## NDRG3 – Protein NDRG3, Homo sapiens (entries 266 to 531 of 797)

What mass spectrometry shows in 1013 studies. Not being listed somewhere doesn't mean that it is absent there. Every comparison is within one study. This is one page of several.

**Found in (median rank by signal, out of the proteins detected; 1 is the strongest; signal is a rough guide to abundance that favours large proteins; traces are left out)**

• PNT1A cells | no. 2000 of 5300 (1 study)
• SUM159PT cells | no. 2100 of 5600 (4 studies, 1200 to 2600)
• HGEK-16 gingival keratinocytes | no. 1500 of 3100 (1 study)
• left ventricle | no. 2100 of 5600 (4 studies, 990 to 2300)
• monocyte-derived macrophages | no. 2100 of 5700 (6 studies, 1500 to 2700)
• RC-K8 cells | no. 2500 of 7800 (1 study)
• HEK293T cells | no. 2100 of 5700 (37 studies, middle half 1700 to 2400)
• SD-1 cells | no. 2100 of 5700 (1 study)
• prostate cancer cells | no. 2600 of 8400 (2 studies, 1400 to 3700)
• iPSC-derived macrophages | no. 2000 of 5300 (3 studies, 1600 to 5400)
• prefrontal cortex | no. 2600 of 8500 (1 study)
• U251 cells | no. 1900 of 4500 (2 studies)
• NCH82 cells | no. 1400 of 2600 (1 study)
• SNU-423 cells | no. 2300 of 6600 (1 study)
• T-REx-293 cells | no. 2400 of 7100 (2 studies, 2200 to 2500)
• HGEK-16 gingival keratinocytes (Homo sapiens with Aggregatibacter actinomycetemcomitans) | no. 1600 of 3300 (1 study)
• C-28/I2 cells | no. 1800 of 3800 (1 study)
• HepAD38 cells | no. 1900 of 4400 (1 study)
• craniopharyngioma | no. 1700 of 3600 (1 study)
• colon organoids | no. 2500 of 7500 (1 study)
• SNU-387 cells | no. 2300 of 6300 (2 studies, 2100 to 2400)
• brain organoids (Homo sapiens with Oropouche virus) | no. 2100 of 5200 (1 study)
• ovarian tumor | no. 2400 of 7300 (3 studies, 2300 to 3200)
• iPSC-derived cardiomyocytes | no. 2200 of 6000 (7 studies, 1300 to 3400)
• Huh7 cells | no. 2400 of 7300 (10 studies, middle half 2300 to 3200)
• OV231 cells | no. 2400 of 7200 (1 study)
• conventional CD4+ T cells | no. 1600 of 3000 (1 study)
• HMy2.C1R cells | no. 2500 of 7700 (1 study)
• A549 cells (Homo sapiens with Simian adenovirus Y25 with Severe acute respiratory syndrome coronavirus 2) | no. 2300 of 6400 (1 study)
• 1321N1 cells | no. 3000 of 11000 (1 study)
• MDA-MB-231 cells | no. 2000 of 4700 (32 studies, middle half 1700 to 2400)
• EOL-1 cells | no. 2200 of 5900 (1 study)
• HPAC cells | no. 2300 of 6100 (1 study)
• prostate cancer organoids | no. 2400 of 7100 (1 study)
• HCT116 cells | no. 2200 of 5700 (29 studies, middle half 1800 to 2600)
• adrenal medulla | no. 1400 of 2400 (1 study)
• Caco-2 cells (Homo sapiens with Severe acute respiratory syndrome coronavirus 2) | no. 2100 of 5100 (4 studies, 1400 to 3100)
• H460 cells | no. 2400 of 6500 (1 study)
• bronchoalveolar lavage fluid | no. 2000 of 4600 (1 study)
• skin fibroblasts | no. 1900 of 4400 (7 studies, 880 to 3100)
• MDA-MB-415 cells | no. 1900 of 4000 (1 study)
• dermal microvascular endothelial cells | no. 2400 of 6700 (2 studies, 980 to 3800)
• myotubes | no. 2000 of 4800 (1 study)
• dermal fibroblasts | no. 2200 of 5700 (7 studies, 1400 to 3000)
• 293T cells (Homo sapiens with Severe acute respiratory syndrome coronavirus 2) | no. 2600 of 7600 (1 study)
• MOLT-16 cells | no. 1700 of 3400 (1 study)
• MCF-7 cells | no. 2400 of 6400 (20 studies, middle half 1800 to 2500)
• meninges | no. 1400 of 2400 (1 study)
• A375 cells | no. 2300 of 6000 (12 studies, middle half 1800 to 2500)
• DKFZ-BT40 cells | no. 2200 of 5600 (1 study)
• DLD-1 cells | no. 1900 of 4200 (8 studies, middle half 1600 to 2200)
• medulla oblongata | no. 1600 of 2900 (1 study)
• BJ-5ta cells | no. 2400 of 6400 (1 study)
• anus | no. 1500 of 2600 (1 study)
• IMR-90 cells | no. 2600 of 7500 (1 study)
• dermal lymphatic endothelial cells | no. 2000 of 4600 (1 study)
• HFFF2 cells (Homo sapiens with Human betaherpesvirus 5) | no. 2500 of 6800 (1 study)
• internal thoracic artery endothelial cells | no. 1600 of 3000 (1 study)
• HGEK-16 gingival keratinocytes (Homo sapiens with Aggregatibacter aphrophilus) | no. 1700 of 3300 (1 study)
• transplanted colon organoids | no. 2000 of 4700 (1 study)
• patient-derived tumoroids | no. 2400 of 6600 (1 study)
• 293T cells | no. 2600 of 7600 (1 study)
• colorectal tumor | no. 2100 of 5100 (4 studies, 1700 to 3000)
• A-498 cells | no. 2200 of 5300 (2 studies, 1800 to 2600)
• A375R cells | no. 2300 of 5600 (1 study)
• H4 neuroglioma cells | no. 1800 of 3500 (1 study)
• HPB-ALL cells | no. 1700 of 3200 (1 study)
• Ishikawa cells | no. 2200 of 5400 (2 studies, 1900 to 2600)
• melanoma cells | no. 2400 of 6100 (2 studies, 1700 to 3000)
• MD55A3 cells | no. 2700 of 7700 (1 study)
• A549-hACE2 cells | no. 2500 of 6700 (1 study)
• synovial fibroblasts | no. 2400 of 6000 (1 study)
• regulatory T cells | no. 1700 of 3100 (1 study)
• A549-hACE2 cells (Homo sapiens with Severe acute respiratory syndrome coronavirus 2) | no. 2500 of 6700 (1 study)
• dorsolateral prefrontal cortex | no. 1600 of 2800 (1 study)
• SW480 and SW620 cells | no. 1900 of 3700 (1 study)
• HFFF-TERT fibroblasts (Homo sapiens with Human betaherpesvirus 5) | no. 2700 of 7800 (1 study)
• LM3 cells | no. 2200 of 5300 (1 study)
• WPMY-1 cells | no. 1700 of 3100 (1 study)
• SKM-1 cells | no. 2400 of 6000 (1 study)
• RPMI-8226 cells | no. 2400 of 6200 (2 studies, 2000 to 2800)
• U1 cells (Homo sapiens with Human immunodeficiency virus 1) | no. 2500 of 6400 (1 study)
• HCCLM3 cells | no. 2400 of 5800 (1 study)
• Mono-Mac-6 cells | no. 2400 of 6000 (1 study)
• olfactory neuroepithelial cells | no. 1700 of 2900 (1 study)
• peripheral blood leukocytes | no. 2000 of 4100 (1 study)
• CD8+ T cells | no. 1700 of 2900 (1 study)
• UPMM3 cells | no. 1800 of 3200 (1 study)
• Calu-3 cells (Homo sapiens with Severe acute respiratory syndrome coronavirus 2) | no. 2700 of 7400 (4 studies, 1600 to 3400)
• mature monocyte-derived dendritic cells (Homo sapiens with human herpesvirus 2) | no. 1900 of 3800 (1 study)
• CD3+ T cells | no. 1700 of 3100 (1 study)
• K562 cells | no. 2500 of 6200 (20 studies, middle half 2100 to 2700)
• cerebral organoids | no. 2500 of 6500 (6 studies, 1500 to 4600)
• monocytes | no. 2000 of 3900 (1 study)
• entorhinal cortex | no. 2200 of 4800 (1 study)
• glioblastoma stem cells | no. 1800 of 3400 (1 study)
• MRC-5 cells | no. 2400 of 5900 (1 study)
• adrenal gland | no. 2500 of 6300 (1 study)
• MM6 cells | no. 2400 of 5900 (1 study)
• RKO cells | no. 2600 of 6600 (4 studies, 1300 to 2900)
• skeletal muscle myotubes | no. 1800 of 3300 (1 study)
• HL-60 cells | no. 2400 of 5800 (2 studies, 2300 to 2500)
• HPAF-II cells | no. 2000 of 3800 (2 studies, 1600 to 2300)
• MUTZ-3 cells | no. 2100 of 4200 (1 study)
• Ramos cells | no. 2400 of 5500 (4 studies, 1700 to 2600)
• MRC-5 cells (Homo sapiens with Simian adenovirus Y25 with Severe acute respiratory syndrome coronavirus 2) | no. 2500 of 5900 (1 study)
• KG-1 cells | no. 2500 of 6000 (1 study)
• KG-1a cells | no. 2500 of 6000 (1 study)
• BeWo b30 cells | no. 2000 of 4000 (1 study)
• NB4 cells | no. 2500 of 6000 (1 study)
• T cells | no. 2000 of 3700 (5 studies, 1200 to 2800)
• epithelial cells | no. 1700 of 2900 (1 study)
• PLB-985 cells | no. 2500 of 5900 (1 study)
• colorectal cancer organoids | no. 2600 of 6300 (2 studies, 1300 to 3900)
• AsPC-1 cells | no. 2400 of 5300 (2 studies, 1600 to 3200)
• LUHMES cells | no. 2200 of 4700 (2 studies, 2000 to 2400)
• Panc 10.05 cells | no. 2400 of 5500 (1 study)
• OCI-AML3 cells | no. 2300 of 5100 (2 studies, 1700 to 2900)
• CA1 region of hippocampus | no. 2400 of 5300 (1 study)
• chronic lymphocytic leukemia cells | no. 2100 of 4000 (2 studies, 2000 to 2100)
• ACH-3P cells | no. 1700 of 2600 (1 study)
• pericytes | no. 2700 of 6500 (1 study)
• MM.1S cells | no. 2500 of 5600 (8 studies, middle half 1700 to 3000)
• TEX cells | no. 2700 of 6800 (1 study)
• Huh7 cells (Homo sapiens with Severe acute respiratory syndrome coronavirus 2) | no. 2500 of 5900 (2 studies, 1900 to 3200)
• breast tumor | no. 2200 of 4600 (5 studies, 2000 to 3800)
• iPSC-derived neuronal cells | no. 2900 of 7600 (1 study)
• BT12 cells | no. 1600 of 2400 (1 study)
• cultured cancer cells | no. 3000 of 8300 (1 study)
• SW48 cells | no. 1900 of 3400 (1 study)
• glioblastoma cells | no. 2400 of 5000 (6 studies, 1400 to 3900)
• KM12 cells | no. 2700 of 6700 (1 study)
• cardiac fibroblasts | no. 2100 of 3900 (1 study)
• monocyte-derived mature dendritic cells (Homo sapiens with Human alphaherpesvirus 2) | no. 2100 of 3900 (1 study)
• neutrophils | no. 2400 of 5000 (1 study)
• U937 cells | no. 2600 of 5800 (5 studies, 1900 to 3500)
• bone marrow mesenchymal stromal cells | no. 2600 of 5800 (1 study)
• NT2-D1 cells | no. 2400 of 4800 (1 study)
• T-ALL cells | no. 2900 of 7500 (1 study)
• embryonic stem cells | no. 2900 of 7200 (5 studies, 2500 to 3700)
• ARPE-19 cells | no. 2800 of 6600 (2 studies, 1800 to 3800)
• ML-2 cells | no. 2600 of 5800 (1 study)
• limbal epithelial stem cells | no. 2200 of 4100 (1 study)
• skin organoid epidermis | no. 2900 of 7100 (1 study)
• UMRC-2 cells | no. 1700 of 2400 (1 study)
• SeAx cells | no. 2000 of 3500 (1 study)
• OVCAR-8 cells | no. 2700 of 6000 (3 studies, 1200 to 2700)
• peripheral blood mononuclear cells | no. 2700 of 6100 (4 studies, 2100 to 3900)
• liver metastasis | no. 2900 of 7000 (1 study)
• hepatic stellate cells | no. 2700 of 6400 (1 study)
• colorectal adenoma | no. 2700 of 6300 (2 studies, 2700 to 2800)
• Merkel cell carcinoma xenograft tumor (Homo sapiens with Mus musculus) | no. 3500 of 11000 (1 study)
• RD cells (Homo sapiens with Enterovirus A71) | no. 1800 of 2600 (1 study)
• epidermis of skin equivalent | no. 2100 of 3700 (1 study)
• lung | no. 2900 of 7300 (4 studies, 1800 to 3800)
• mammary epithelial and breast cancer cell lines | no. 2300 of 4300 (1 study)
• MEL202 R625G-DEG cells | no. 3100 of 7900 (1 study)
• trophectoderm-like cells | no. 3200 of 8600 (1 study)
• MV4-11 cells | no. 2900 of 7000 (4 studies, 2000 to 3800)
• P12-ICHIKAWA cells | no. 2000 of 3300 (1 study)
• UPMM2 cells | no. 1900 of 3000 (1 study)
• umbilical vein endothelial cells | no. 2700 of 5900 (3 studies, 2400 to 2800)
• Ewing sarcoma cells | no. 3000 of 7300 (1 study)
• Calu-3 cells | no. 3000 of 7400 (2 studies, 2700 to 3300)
• urinary bladder | no. 2400 of 4600 (1 study)
• KGN cells | no. 2400 of 4600 (2 studies, 1900 to 2800)
• AGS cells | no. 2500 of 5300 (3 studies, 2400 to 2600)
• Huh7 xenograft tumor (Homo sapiens with Mus musculus) | no. 2300 of 4400 (1 study)
• cardiac microtissue | no. 2000 of 3300 (1 study)
• HPDE cells | no. 1800 of 2500 (1 study)
• perirhinal cortex | no. 2500 of 4900 (1 study)
• BT40 cells | no. 2400 of 4600 (1 study)
• NALM-6 cells | no. 3200 of 8100 (1 study)
• WaGa cells (Homo sapiens with Merkel cell polyomavirus) | no. 2300 of 4200 (1 study)
• H4 cells | no. 2500 of 5100 (1 study)
• JeKo-1 cells | no. 2600 of 5500 (1 study)
• colon cancer cells | no. 2800 of 6100 (1 study)
• A549 cells (Homo sapiens with Influenza A virus) | no. 3000 of 7100 (4 studies, 2300 to 5700)
• mature monocyte-derived dendritic cells (Homo sapiens with human herpesvirus 1) | no. 2200 of 3800 (1 study)
• iPSC-derived neural cells | no. 3200 of 8300 (1 study)
• subcutaneous adipose tissue | no. 2400 of 4800 (2 studies, 1600 to 3300)
• hESC-derived organoids | no. 3000 of 7200 (1 study)
• UT-7 cells | no. 2700 of 5900 (1 study)
• SK-N-BE(2) cells (Homo sapiens with Human alphaherpesvirus 3) | no. 2700 of 5600 (1 study)
• soleus muscle | no. 2700 of 5800 (1 study)
• CD34+ hematopoietic stem/progenitor cells | no. 3000 of 7000 (1 study)
• WM239A cells | no. 3000 of 7200 (1 study)
• AMO-1 cells | no. 2200 of 3900 (2 studies, 1800 to 2700)
• monocyte-derived mature dendritic cells (Homo sapiens with Human alphaherpesvirus 1) | no. 2200 of 3900 (1 study)
• Huh7 cells (Homo sapiens with MERS coronavirus) | no. 3000 of 6900 (1 study)
• SaOS-2 cells | no. 2600 of 5400 (2 studies, 2400 to 2900)
• CHLA-266 cells | no. 1900 of 2700 (1 study)
• mature monocyte-derived dendritic cells | no. 2200 of 3800 (1 study)
• synovial membrane | no. 3000 of 7000 (1 study)
• OCI-AML2 cells | no. 2600 of 5200 (2 studies, 2200 to 3000)
• cardiac organoids | no. 2600 of 5200 (2 studies, 2500 to 2700)
• bone marrow mesenchymal progenitor cells | no. 2100 of 3500 (1 study)
• heart | no. 2300 of 4200 (1 study)
• gingival fibroblasts (Homo sapiens with Human alphaherpesvirus 1) | no. 2600 of 5200 (1 study)
• BxPC-3 cells | no. 2100 of 3300 (3 studies, 1500 to 2300)
• right atrium | no. 2600 of 5200 (2 studies, 2600 to 2700)
• TT cells | no. 3300 of 8100 (1 study)
• brain microvascular endothelial cells | no. 2600 of 5100 (4 studies, 2300 to 2900)
• circulating osteoprogenitor cells | no. 1900 of 2900 (1 study)
• Capan-2 cells | no. 2600 of 4900 (1 study)
• meibomian gland carcinoma cells | no. 2200 of 3800 (1 study)
• monocyte-derived mature dendritic cells | no. 2300 of 3900 (1 study)
• SW1990 cells | no. 3100 of 7000 (1 study)
• induced neurons | no. 2800 of 5900 (5 studies, 1200 to 3600)
• KYSE-270 cells | no. 3300 of 8300 (1 study)
• organotypic epidermis | no. 3000 of 6700 (1 study)
• left atrium | no. 2700 of 5300 (1 study)
• bone marrow plasma cells | no. 2300 of 3900 (1 study)
• HFFF-TERT fibroblasts | no. 3100 of 6900 (2 studies, 1800 to 4300)
• AML blasts | no. 2800 of 5800 (2 studies, 2600 to 3000)
• K029A cells | no. 3000 of 6600 (1 study)
• BT-474 cells | no. 2800 of 5800 (4 studies, 2700 to 3400)
• macrophages | no. 2200 of 3600 (2 studies, 2000 to 2500)
• THP-1 cells | no. 2900 of 6100 (8 studies, middle half 2600 to 3200)
• SK-N-SH cells (Homo sapiens with Japanese encephalitis virus) | no. 2100 of 3200 (1 study)
• cholangiocytes | no. 3200 of 7500 (1 study)
• myoblasts | no. 2200 of 3400 (1 study)
• gastric cancer cell lines | no. 3200 of 7500 (1 study)
• liver sinusoidal endothelial cells | no. 3100 of 6800 (1 study)
• Caki-1 cells | no. 2200 of 3400 (1 study)
• SK-N-SH cells (Homo sapiens with West Nile virus) | no. 2100 of 3200 (1 study)
• myoblasts (Homo sapiens with Zika virus) | no. 2100 of 3300 (1 study)
• pancreatic islets | no. 3100 of 6900 (1 study)
• low-grade serous ovarian carcinoma cell lines | no. 2800 of 5500 (1 study)
• PEO1 cells | no. 3000 of 6300 (1 study)
• PeTa cells | no. 2300 of 3700 (1 study)
• NCI-H23 cells | no. 2800 of 5400 (2 studies, 1500 to 4100)
• RPE1 cells | no. 2700 of 5100 (2 studies, 2600 to 2800)
• SK-N-SH cells | no. 2200 of 3300 (1 study)
• cultured adipocytes | no. 2900 of 6000 (1 study)
• MOLT-4 cells | no. 2800 of 5600 (2 studies, 2500 to 3200)
• SUP-T1 cells | no. 2100 of 3100 (1 study)
• HFFF-TERT fibroblasts (Homo sapiens with Vaccinia virus) | no. 3200 of 6900 (2 studies, 1900 to 4400)
• skin | no. 2600 of 4700 (4 studies, 1800 to 3200)
• PSN1 cells | no. 3600 of 8900 (1 study)
• KBM-7 cells | no. 3300 of 7500 (1 study)
• colon mucosa | no. 2600 of 4600 (2 studies, 2300 to 2900)
• SET-2 cells | no. 3000 of 5900 (1 study)
• mesenchymal stem cells | no. 3200 of 7200 (2 studies, 1800 to 4700)
• HFFF2 cells | no. 3200 of 6700 (1 study)
• adipose-derived stem cells | no. 2100 of 3100 (1 study)
• HLE-B3 cells | no. 2600 of 4600 (1 study)
• osteoblasts | no. 3300 of 7100 (1 study)
• blood neutrophils | no. 2500 of 4100 (5 studies, 2000 to 3300)
• Tig120 fibroblasts | no. 2300 of 3500 (1 study)
• SK-N-SH cells (Homo sapiens with Severe acute respiratory syndrome coronavirus 2) | no. 2700 of 4600 (1 study)
• head and neck squamous cell carcinoma tumor | no. 3700 of 9200 (1 study)
• pancreatic tumor epithelium | no. 2200 of 3200 (1 study)
• HK-2 cells (Homo sapiens with Severe acute respiratory syndrome coronavirus 2) | no. 2600 of 4300 (1 study)
• HFF-1 cells (Homo sapiens with Human betaherpesvirus 5) | no. 2800 of 5100 (1 study)
• heart left ventricle | no. 2900 of 5500 (3 studies, 1600 to 3100)
• cancer cell lines | no. 3300 of 6900 (2 studies, 1600 to 5000)
• SCC13 cells | no. 2600 of 4400 (1 study)
• femoral artery | no. 2400 of 3600 (1 study)
• right atrial appendage | no. 2500 of 3900 (1 study)
• ERα-CALUX cells | no. 2700 of 4700 (1 study)
• diffuse intrinsic pontine glioma cells | no. 2300 of 3300 (1 study)
• bone marrow stromal stem cells | no. 2400 of 3700 (1 study)
• exocrine pancreas | no. 3300 of 6700 (1 study)
• HaCaT cells (Homo sapiens with Human alphaherpesvirus 1) | no. 3000 of 5800 (1 study)
• tonsil | no. 2800 of 5000 (1 study)